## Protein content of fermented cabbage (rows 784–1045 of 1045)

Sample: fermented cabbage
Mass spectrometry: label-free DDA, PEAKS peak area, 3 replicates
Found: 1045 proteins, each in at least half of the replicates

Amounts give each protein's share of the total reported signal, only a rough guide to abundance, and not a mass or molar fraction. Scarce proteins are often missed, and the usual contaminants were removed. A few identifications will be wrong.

rank	gene_or_accession	description	organism	abundance (ppm)	detected_in
784	A0A0D3CQF2	Phosphoenolpyruvate carboxylase	Brassica oleracea	64	2/3
785	A0A0D3BB64	Uncharacterized protein	Brassica oleracea	64	2/3
786	A0A0D3B1P4	FAD-binding FR-type domain-containing protein	Brassica oleracea	64	3/3
787	A0A0D3E801	Ferredoxin--NADP reductase chloroplastic	Brassica oleracea	63	2/3
788	A0A0D3CAI8	ADP ATP carrier protein	Brassica oleracea	63	3/3
789	A0A0D3CNF6	Uncharacterized protein	Brassica oleracea	62	2/3
790	A0A0D3B9A5	Uncharacterized protein	Brassica oleracea	62	2/3
791	A0A0D3AG56	Mitochondrial outer membrane protein porin 1	Brassica oleracea	62	2/3
792	A0A0D2ZR55	Semialdehyde dehydrogenase NAD-binding domain-containing protein	Brassica oleracea	62	3/3
793	A0A0D3AIG8	NAD(P)-binding domain-containing protein	Brassica oleracea	62	2/3
794	A0A0D3A267	LL-diaminopimelate aminotransferase	Brassica oleracea	62	3/3
795	A0A0D3DL36	Purple acid phosphatase	Brassica oleracea	61	3/3
796	A0A0D3D4X8	60S ribosomal protein L13a	Brassica oleracea	61	2/3
797	A0A0D3D4K3	Eukaryotic translation initiation factor 4C	Brassica oleracea	60	2/3
798	A0A0D3A7R8	L-arabinokinase	Brassica oleracea	60	3/3
799	A0A0D3E266	Fibronectin type III-like domain-containing protein	Brassica oleracea	60	3/3
800	A0A0D3DXB9	valine--tRNA ligase	Brassica oleracea	59	2/3
801	A0A0D3D148	Dolichyl-diphosphooligosaccharide--protein glycosyltransferase subunit 1	Brassica oleracea	59	3/3
802	A0A0D3A5R2	Long-chain-fatty-acid--CoA ligase	Brassica oleracea	59	2/3
803	A0A0D3CYL6	lactoylglutathione lyase	Brassica oleracea	59	3/3
804	A0A0D3E243	3'(2') 5'-bisphosphate nucleotidase	Brassica oleracea	59	3/3
805	A0A0D3A6I7	Beta-galactosidase	Brassica oleracea	59	3/3
806	A0A0D3DZ58	coproporphyrinogen oxidase	Brassica oleracea	58	3/3
807	A0A0D3A231	V-type proton ATPase subunit H	Brassica oleracea	58	3/3
808	A0A0D3CY86	Ubiquitin carboxyl-terminal hydrolase	Brassica oleracea	58	3/3
809	A0A0D3B1H2	4-hydroxy-4-methyl-2-oxoglutarate aldolase	Brassica oleracea	58	2/3
810	A0A0D3BTJ1	Tubulin-specific chaperone A	Brassica oleracea	57	2/3
811	A0A0D3AV15	Uncharacterized protein	Brassica oleracea	57	2/3
812	A0A0D3D9Y2	Uncharacterized protein	Brassica oleracea	57	2/3
813	A0A0D3DDY2	Large ribosomal subunit protein uL2 C-terminal domain-containing protein	Brassica oleracea	57	2/3
814	A0A0D3AHT2	ACT domain-containing protein ACR	Brassica oleracea	57	3/3
815	A0A0D3D094	Protein ROOT HAIR DEFECTIVE 3 homolog	Brassica oleracea	57	3/3
816	A0A0D3B1H1	isopentenyl-diphosphate Delta-isomerase	Brassica oleracea	57	3/3
817	A0A0D3C7J0	Methyltransferase	Brassica oleracea	57	2/3
818	A0A0D3E5I3	HECT-type E3 ubiquitin transferase	Brassica oleracea	57	3/3
819	A0A0D3CYQ2	Signal recognition particle subunit SRP72	Brassica oleracea	56	3/3
820	A0A0D3B0U2	Exocyst complex component Sec10	Brassica oleracea	55	2/3
821	A0A0D3A1Z7	Adenylyl cyclase-associated protein	Brassica oleracea	55	2/3
822	A0A0D3BLE1	Adenylyl cyclase-associated protein	Brassica oleracea	55	2/3
823	A0A0D3DP41	Plastid developmental protein DAG	Brassica oleracea	54	3/3
824	A0A0D3BMQ2	Ubiquitin carboxyl-terminal hydrolase	Brassica oleracea	53	3/3
825	A0A0D3EGC2	Argininosuccinate lyase	Brassica oleracea	53	3/3
826	A0A0D3ACR3	Glutamine synthetase	Brassica oleracea	53	3/3
827	A0A0D3E586	ATP citrate synthase	Brassica oleracea	53	2/3
828	A0A0D3D223	ADP ATP carrier protein	Brassica oleracea	53	3/3
829	A0A0D3B6F3	Phosphoribosyltransferase domain-containing protein	Brassica oleracea	52	3/3
830	A0A0D3D702	AP-1 complex subunit gamma	Brassica oleracea	52	3/3
831	A0A0D3BE41	Importin N-terminal domain-containing protein	Brassica oleracea	52	3/3
832	A0A0D3E1R0	Enoyl reductase (ER) domain-containing protein	Brassica oleracea	52	2/3
833	A0A0D3CJS6	Phospholipase D	Brassica oleracea	51	2/3
834	A0A0D3BZ03	Aconitase/3-isopropylmalate dehydratase large subunit alpha/beta/alpha domain-containing protein	Brassica oleracea	50	3/3
835	A0A0D3BAX5	methenyltetrahydrofolate cyclohydrolase	Brassica oleracea	50	3/3
836	A0A0D3BUL0	Argonaute 4	Brassica oleracea	50	3/3
837	A0A0D3EB53	Sugar phosphate transporter domain-containing protein	Brassica oleracea	49	2/3
838	A0A0D3B3F7	Sugar phosphate transporter domain-containing protein	Brassica oleracea	49	2/3
839	A0A0D3AAU8	Sugar phosphate transporter domain-containing protein	Brassica oleracea	49	2/3
840	A0A0D3A2B9	Aminopeptidase	Brassica oleracea	49	3/3
841	A0A0D3B8Q8	Small nuclear ribonucleoprotein Sm D1	Brassica oleracea	49	3/3
842	A0A0D3A2J3	Uncharacterized protein	Brassica oleracea	49	3/3
843	A0A0D3EEW1	Small ribosomal subunit protein uS14c	Brassica oleracea	49	2/3
844	A0A0D3ARK6	H(+)-exporting diphosphatase	Brassica oleracea	49	3/3
845	A0A0D3E936	UDP-glucose 4-epimerase	Brassica oleracea	48	2/3
846	A0A0D3AJU4	ATP-dependent (S)-NAD(P)H-hydrate dehydratase	Brassica oleracea	48	3/3
847	A0A0D3CCK0	MPN domain-containing protein	Brassica oleracea	48	3/3
848	A0A0D3EB71	pyruvate decarboxylase	Brassica oleracea	48	3/3
849	A0A0D3DQY5	Cytochrome c oxidase subunit	Brassica oleracea	48	3/3
850	A0A0D3BK61	Isopropylmalate dehydrogenase-like domain-containing protein	Brassica oleracea	48	3/3
851	A0A0D3E8X5	Chlorophyll a-b binding protein chloroplastic	Brassica oleracea	48	3/3
852	A0A0D3C1B4	Malate dehydrogenase	Brassica oleracea	47	3/3
853	A0A0D3CFF0	Ras-related protein RABC1	Brassica oleracea	47	3/3
854	A0A0D3BPG1	ribose-phosphate diphosphokinase	Brassica oleracea	47	2/3
855	A0A0D3C964	Eukaryotic translation initiation factor 3 subunit H	Brassica oleracea	47	2/3
856	A0A0D3DY23	Eukaryotic translation initiation factor 3 subunit H	Brassica oleracea	47	2/3
857	A0A0D3DP00	Eukaryotic translation initiation factor 3 subunit H	Brassica oleracea	47	2/3
858	A0A0D3E2D8	cysteine desulfurase	Brassica oleracea	47	3/3
859	A0A0D3B0K9	Sucrose-phosphate synthase	Brassica oleracea	47	2/3
860	A0A0D3BQY2	Chlorophyll a-b binding protein chloroplastic	Brassica oleracea	47	2/3
861	A0A0D3AMY8	Monocopper oxidase-like protein SKS1	Brassica oleracea	46	3/3
862	A0A0D3BX19	Serine/threonine-protein phosphatase	Brassica oleracea	46	2/3
863	A0A0D3BEL3	RuvB-like helicase	Brassica oleracea	46	3/3
864	A0A0D3EDU7	Sucrose-phosphate synthase	Brassica oleracea	46	3/3
865	A0A0D3E9H4	NAD-dependent epimerase/dehydratase domain-containing protein	Brassica oleracea	46	3/3
866	A0A0D3B9K8	Pyruvate kinase	Brassica oleracea	46	3/3
867	A0A0D3DI17	NAD(P)H dehydrogenase (quinone)	Brassica oleracea	45	2/3
868	A0A0D3A1G7	NAD(P)H dehydrogenase (quinone)	Brassica oleracea	45	2/3
869	A0A0D3DEE6	NADH-ubiquinone oxidoreductase 21kDa subunit N-terminal domain-containing protein	Brassica oleracea	44	2/3
870	A0A0D3CRW4	dolichyl-diphosphooligosaccharide--protein glycotransferase	Brassica oleracea	44	2/3
871	A0A0D3CN44	Importin N-terminal domain-containing protein	Brassica oleracea	44	3/3
872	A0A0D3D1D8	L-ascorbate peroxidase	Brassica oleracea	44	2/3
873	A0A0D3DEP3	alpha,alpha-trehalose-phosphate synthase (UDP-forming)	Brassica oleracea	44	3/3
874	A0A0D3C9R5	Cell wall hydroxyproline-rich glycoprotein	Brassica oleracea	44	2/3
875	A0A0D3A966	CBS domain-containing protein	Brassica oleracea	43	3/3
876	A0A0D3AMY0	Small ribosomal subunit protein uS10 domain-containing protein	Brassica oleracea	42	2/3
877	A0A0D3EDB2	AP-2 complex subunit alpha	Brassica oleracea	42	2/3
878	A0A0D3BWQ2	NADH dehydrogenase [ubiquinone] 1 alpha subcomplex assembly factor 3	Brassica oleracea	42	2/3
879	A0A0D3B9G7	isopentenyl-diphosphate Delta-isomerase	Brassica oleracea	42	3/3
880	A0A0D3BE91	Damage-control phosphatase ARMT1-like metal-binding domain-containing protein	Brassica oleracea	42	3/3
881	A0A0D3C9R4	Fumarylacetoacetase	Brassica oleracea	42	3/3
882	A0A0D3DQ50	Eukaryotic peptide chain release factor GTP-binding subunit	Brassica oleracea	41	2/3
883	A0A0D3DX42	H(+)-exporting diphosphatase	Brassica oleracea	41	2/3
884	A0A0D3EHZ6	glutamate synthase (ferredoxin)	Brassica oleracea	40	3/3
885	A0A0D3E6S2	GB1/RHD3-type G domain-containing protein	Brassica oleracea	40	3/3
886	A0A0D3DUR5	PCI domain-containing protein	Brassica oleracea	40	3/3
887	A0A0D3DVK8	ADP-ribosylation factor 1	Brassica oleracea	40	3/3
888	A0A0D3AA92	Nucleobase-ascorbate transporter 7	Brassica oleracea	40	2/3
889	A0A0D3CTH0	PA domain-containing protein	Brassica oleracea	40	2/3
890	A0A0D3CW61	AMP-dependent synthetase/ligase domain-containing protein	Brassica oleracea	39	2/3
891	A0A0D3B7V0	Alkaline/neutral invertase	Brassica oleracea	39	3/3
892	A0A0D3C831	Trehalose-6-phosphate synthase	Brassica oleracea	38	3/3
893	A0A0D3CYA6	Glutamate decarboxylase	Brassica oleracea	38	2/3
894	A0A0D3A6C1	Pre-mRNA cleavage factor Im 25 kDa subunit	Brassica oleracea	38	3/3
895	A0A0D3E201	RNA helicase	Brassica oleracea	38	3/3
896	A0A0D3BTM0	E1 ubiquitin-activating enzyme	Brassica oleracea	38	3/3
897	A0A0D3A6I2	Glycylpeptide N-tetradecanoyltransferase	Brassica oleracea	38	3/3
898	A0A0D3DCJ6	threonine--tRNA ligase	Brassica oleracea	38	3/3
899	A0A0D3DNW0	dynamin GTPase	Brassica oleracea	38	3/3
900	A0A0D3B950	Serine/threonine-protein kinase BSK	Brassica oleracea	37	3/3
901	A0A0D3DYA4	leucine--tRNA ligase	Brassica oleracea	37	3/3
902	A0A0D3BAF4	Large ribosomal subunit protein uL10-like insertion domain-containing protein	Brassica oleracea	37	3/3
903	A0A0D3E9A4	Eukaryotic translation initiation factor 3 subunit A	Brassica oleracea	37	3/3
904	A0A0D3C5R5	Actin	Brassica oleracea	37	2/3
905	A0A0D3DGF5	Importin N-terminal domain-containing protein	Brassica oleracea	37	3/3
906	A0A0D3CJ69	3 4-dihydroxy-2-butanone kinase	Brassica oleracea	37	3/3
907	A0A0D3BF28	Fibronectin type III-like domain-containing protein	Brassica oleracea	36	2/3
908	A0A0D3AIR8	Alpha-L-arabinofuranosidase B arabinose-binding domain-containing protein	Brassica oleracea	36	3/3
909	A0A0D3A5Q4	glucose-6-phosphate 1-epimerase	Brassica oleracea	36	2/3
910	A0A0D3EF60	phenylalanine--tRNA ligase	Brassica oleracea	36	3/3
911	A0A0D3BJQ6	Serine hydroxymethyltransferase	Brassica oleracea	35	3/3
912	A0A0D3DSN8	TRASH domain-containing protein	Brassica oleracea	35	3/3
913	A0A0D3AEE0	ubiquitinyl hydrolase 1	Brassica oleracea	35	2/3
914	A0A0D3B5Y7	60S acidic ribosomal protein P0	Brassica oleracea	35	3/3
915	A0A0D3BHH4	SHSP domain-containing protein	Brassica oleracea	35	3/3
916	A0A0D3C8C1	non-specific serine/threonine protein kinase	Brassica oleracea	35	2/3
917	A0A0D3CNZ8	Phosphotransferase	Brassica oleracea	34	2/3
918	A0A0D3BW40	Ribosome-recycling factor chloroplastic	Brassica oleracea	34	3/3
919	A0A0D3EF71	glucan endo-1 3-beta-D-glucosidase	Brassica oleracea	34	2/3
920	A0A0D3BKF0	PCI domain-containing protein	Brassica oleracea	34	3/3
921	A0A0D3AFH6	Sm domain-containing protein	Brassica oleracea	34	3/3
922	A0A0D3D6U2	Translation elongation factor IF5A C-terminal domain-containing protein	Brassica oleracea	33	3/3
923	A0A0D3DND6	Uncharacterized protein	Brassica oleracea	33	2/3
924	A0A0D3CGP4	Pyruvate kinase	Brassica oleracea	32	3/3
925	A0A0D3DPR4	ABC transporter domain-containing protein	Brassica oleracea	31	3/3
926	A0A0D3C1M1	Uncharacterized protein	Brassica oleracea	31	2/3
927	A0A0D3AG33	non-specific serine/threonine protein kinase	Brassica oleracea	31	3/3
928	A0A0D3C140	C2 domain-containing protein	Brassica oleracea	30	3/3
929	A0A0D3BRA5	Uncharacterized protein	Brassica oleracea	30	3/3
930	CTRG_05157	Heat shock protein SSC1 mitochondrial	Candida tropicalis	30	2/3
931	A0A0D3AQX3	SKP1-like protein	Brassica oleracea	29	2/3
932	A0A0D3D103	SKP1-like protein	Brassica oleracea	29	2/3
933	A0A0D3EI50	Exocyst subunit Exo70 family protein	Brassica oleracea	29	3/3
934	A0A0D3CLX0	Carboxypeptidase	Brassica oleracea	29	2/3
935	A0A0D3E3R7	STI1 domain-containing protein	Brassica oleracea	29	2/3
936	A0A0D3CWF3	ER lumen protein retaining receptor	Brassica oleracea	29	3/3
937	A0A0D3BVN1	Peptidase A1 domain-containing protein	Brassica oleracea	28	2/3
938	A0A0D3DRK2	Pectinesterase	Brassica oleracea	28	3/3
939	A0A0D3E8C2	Uncharacterized protein	Brassica oleracea	28	2/3
940	A0A0D3CNR6	Beta-galactosidase	Brassica oleracea	28	3/3
941	A0A0D3D1L7	NAD(P)-binding domain-containing protein	Brassica oleracea	28	3/3
942	A0A0D3EG31	Translation machinery-associated protein 22	Brassica oleracea	27	2/3
943	A0A0D3AIN7	SUI1 domain-containing protein	Brassica oleracea	27	2/3
944	A0A0D3B0Q0	Translation machinery-associated protein 22	Brassica oleracea	27	2/3
945	A0A0D3EFH3	UspA domain-containing protein	Brassica oleracea	27	2/3
946	A0A0D3CKI4	Aminotransferase class I/classII domain-containing protein	Brassica oleracea	26	3/3
947	A0A0D3CD24	UDP-glucose 6-dehydrogenase	Brassica oleracea	26	2/3
948	A0A0D3BBW5	dihydropyrimidine dehydrogenase (NADP(+))	Brassica oleracea	26	2/3
949	A0A0D3CJ65	dihydropyrimidine dehydrogenase (NADP(+))	Brassica oleracea	26	2/3
950	A0A0D3AT38	AMP-dependent synthetase/ligase domain-containing protein	Brassica oleracea	26	3/3
951	A0A0D3C8T7	Ras-related protein RABA2a	Brassica oleracea	26	2/3
952	A0A0D3CUV2	Sm domain-containing protein	Brassica oleracea	26	3/3
953	A0A0D3DPZ3	alanine transaminase	Brassica oleracea	25	2/3
954	A0A0D3BIM3	Tyrosine--tRNA ligase	Brassica oleracea	25	3/3
955	A0A0D3A625	MI domain-containing protein	Brassica oleracea	25	2/3
956	A0A0D3E251	TOG domain-containing protein	Brassica oleracea	25	3/3
957	A0A0D3BEI7	Small nuclear ribonucleoprotein E	Brassica oleracea	24	3/3
958	A0A0D3E5I2	UBA domain-containing protein	Brassica oleracea	24	2/3
959	A0A0D3DU84	Uncharacterized protein	Brassica oleracea	24	2/3
960	A0A0D3AUT8	Uncharacterized protein	Brassica oleracea	24	2/3
961	A0A0D3D8P3	Peptidase M20 dimerisation domain-containing protein	Brassica oleracea	24	2/3
962	A0A0D3E172	threonine--tRNA ligase	Brassica oleracea	24	2/3
963	A0A0D3AI82	CTLH domain-containing protein	Brassica oleracea	24	2/3
964	A0A0D3CHQ0	alpha-1 2-Mannosidase	Brassica oleracea	23	3/3
965	A0A0D3DD06	Uncharacterized protein	Brassica oleracea	23	2/3
966	A0A0D3CFU4	Long-chain-fatty-acid--CoA ligase	Brassica oleracea	23	2/3
967	A0A0D3B4H1	Myosin-12	Brassica oleracea	22	2/3
968	A0A0D3DRZ4	Uncharacterized protein	Brassica oleracea	22	2/3
969	A0A0D3BGP7	Carboxypeptidase	Brassica oleracea	22	3/3
970	A0A0D3A1T8	Serine/threonine-protein kinase BSK	Brassica oleracea	21	3/3
971	A0A0D3DYK7	AAA+ ATPase domain-containing protein	Brassica oleracea	21	3/3
972	A0A0D3C357	H15 domain-containing protein	Brassica oleracea	21	2/3
973	A0A0D3B498	H15 domain-containing protein	Brassica oleracea	21	2/3
974	A0A0D3CJ31	Anaphase-promoting complex subunit 4 WD40 domain-containing protein	Brassica oleracea	20	3/3
975	A0A0D3CYE3	fructokinase	Brassica oleracea	20	3/3
976	A0A0D3C8G8	Vesicle-fusing ATPase	Brassica oleracea	20	2/3
977	A0A0D3C2E0	CN hydrolase domain-containing protein	Brassica oleracea	20	3/3
978	A0A0D3D062	OBG-type G domain-containing protein	Brassica oleracea	20	3/3
979	A0A0D3APA1	Macro domain-containing protein	Brassica oleracea	20	2/3
980	PURA	Adenylosuccinate synthetase chloroplastic	Brassica oleracea	19	3/3
981	A0A0D3B734	RNA helicase	Brassica oleracea	19	2/3
982	A0A0D3DV24	RNA helicase	Brassica oleracea	19	2/3
983	A0A0D3BH14	SEC7 domain-containing protein	Brassica oleracea	19	3/3
984	A0A0D3CTR7	Uncoupling protein	Brassica oleracea	19	2/3
985	A0A0D3B4E4	Uncharacterized protein	Brassica oleracea	19	3/3
986	A0A0D3C300	E1 ubiquitin-activating enzyme	Brassica oleracea	18	3/3
987	A0A0D3BYR5	CNNM transmembrane domain-containing protein	Brassica oleracea	18	2/3
988	A0A0D3D109	non-specific serine/threonine protein kinase	Brassica oleracea	18	2/3
989	A0A0D3ACD4	Peptidase M16C associated domain-containing protein	Brassica oleracea	18	3/3
990	A0A0D3B3Y0	SH3 domain-containing protein	Brassica oleracea	18	2/3
991	A0A0D3EA52	SH3 domain-containing protein	Brassica oleracea	18	2/3
992	A0A0D3E9B3	Glutathione peroxidase	Brassica oleracea	18	3/3
993	A0A0D3E1F4	Uncharacterized protein	Brassica oleracea	18	2/3
994	A0A0D3DVB3	Alcohol dehydrogenase N-terminal domain-containing protein	Brassica oleracea	18	2/3
995	A0A0D3C510	Peptidyl-prolyl cis-trans isomerase	Brassica oleracea	17	3/3
996	A0A0D3CP45	Peptidase M1 leukotriene A4 hydrolase/aminopeptidase C-terminal domain-containing protein	Brassica oleracea	17	3/3
997	A0A0D3CK91	(S)-2-hydroxy-acid oxidase	Brassica oleracea	17	2/3
998	A0A0D3DX49	non-specific serine/threonine protein kinase	Brassica oleracea	17	2/3
999	A0A0D3DV40	J domain-containing protein	Brassica oleracea	17	2/3
1000	A0A0D3C825	Acyl-coenzyme A oxidase	Brassica oleracea	17	2/3
1001	A0A0D3DVG6	UTP-monosaccharide-1-phosphate uridylyltransferase	Brassica oleracea	16	2/3
1002	A0A0D3D1U5	Succinate-semialdehyde dehydrogenase mitochondrial	Brassica oleracea	16	3/3
1003	A0A0D3DRT0	Casein kinase II subunit alpha	Brassica oleracea	16	2/3
1004	A0A0D3EHF7	PX domain-containing protein	Brassica oleracea	16	3/3
1005	A0A0D3DY31	MHD domain-containing protein	Brassica oleracea	15	2/3
1006	A0A0D3A5Y1	DUF1682 domain-containing protein	Brassica oleracea	14	3/3
1007	A0A0D3AZL4	monodehydroascorbate reductase (NADH)	Brassica oleracea	14	2/3
1008	A0A0D3CMZ2	5-methyltetrahydropteroyltriglutamate--homocysteine S-methyltransferase	Brassica oleracea	14	2/3
1009	A0A0D3AIW6	Alpha-N-acetylglucosaminidase	Brassica oleracea	13	2/3
1010	A0A0D3BRD7	1 3-beta-glucan synthase	Brassica oleracea	13	2/3
1011	A0A0D3DU87	Citrate synthase	Brassica oleracea	13	2/3
1012	A0A0D3DYS2	Tr-type G domain-containing protein	Brassica oleracea	13	2/3
1013	A0A0D3CLT4	UDP-arabinopyranose mutase	Brassica oleracea	13	2/3
1014	A0A0D3E7C4	Uncharacterized protein	Brassica oleracea	12	2/3
1015	A0A0D3AFM3	tryptophan--tRNA ligase	Brassica oleracea	12	2/3
1016	A0A0D3B9X2	Long-chain-fatty-acid--CoA ligase	Brassica oleracea	12	2/3
1017	A0A0D3CNY1	Exocyst complex component Sec3 PIP2-binding N-terminal domain-containing protein	Brassica oleracea	11	2/3
1018	A0A0D3B9Q4	non-specific serine/threonine protein kinase	Brassica oleracea	11	2/3
1019	A0A0D3C2Y7	PHD finger-like domain-containing protein 5A	Brassica oleracea	10	2/3
1020	A0A0D3AFU6	Phosphoesterase family protein	Brassica oleracea	9.8	2/3
1021	A0A0D3DW60	Protein transport protein SEC23	Brassica oleracea	9.5	2/3
1022	A0A0D3BHM9	Uncharacterized protein	Brassica oleracea	9.4	2/3
1023	A0A0D3CQ16	Serine/threonine-protein phosphatase 2A 55 kDa regulatory subunit B	Brassica oleracea	9.4	2/3
1024	A0A0D3BMQ5	Serine/threonine-protein phosphatase 2A 55 kDa regulatory subunit B	Brassica oleracea	9.4	2/3
1025	A0A0D3CRK6	Serine/threonine-protein phosphatase 2A 55 kDa regulatory subunit B	Brassica oleracea	9.4	2/3
1026	A0A0D3E6X3	MHD domain-containing protein	Brassica oleracea	9.2	2/3
1027	A0A0D3ACS0	Glutamate decarboxylase	Brassica oleracea	9.2	2/3
1028	A0A0D3BQR1	MPN domain-containing protein	Brassica oleracea	9.2	2/3
1029	A0A0D3A4I5	MPN domain-containing protein	Brassica oleracea	9.2	2/3
1030	A0A0D3C3C6	MPN domain-containing protein	Brassica oleracea	9.2	2/3
1031	A0A0D3AT91	Sucrose-phosphate synthase	Brassica oleracea	8.9	2/3
1032	A0A0D3DBH6	non-specific serine/threonine protein kinase	Brassica oleracea	8.7	2/3
1033	A0A0D3AWJ1	non-specific serine/threonine protein kinase	Brassica oleracea	8.7	2/3
1034	A0A0D3EG09	RRM domain-containing protein	Brassica oleracea	8.7	2/3
1035	A0A0D3DX71	BRO1 domain-containing protein	Brassica oleracea	8.3	2/3
1036	A0A0D3CAE3	BRO1 domain-containing protein	Brassica oleracea	8.3	2/3
1037	A0A0D3DYF0	Serine/threonine-protein phosphatase	Brassica oleracea	8.2	2/3
1038	A0A0D3AE28	YTH domain-containing protein	Brassica oleracea	7.1	2/3
1039	A0A0D3A391	Subtilisin-like protease SBT2.6	Brassica oleracea	5.9	2/3
1040	A0A0D3DGW7	Subtilisin-like protease SBT2.6	Brassica oleracea	5.9	2/3
1041	A0A0D3E3G2	Uncharacterized protein	Brassica oleracea	5.9	2/3
1042	A0A0D2ZWE4	Uncharacterized protein	Brassica oleracea	5.9	2/3
1043	A0A0D3B3E5	dihydrolipoyllysine-residue succinyltransferase	Brassica oleracea	4.9	2/3
1044	A0A0D3DUK6	Plasma membrane ATPase	Brassica oleracea	4.9	2/3
1045	A0A0D3BZ09	3-hydroxyisobutyryl-CoA hydrolase	Brassica oleracea	3.2	2/3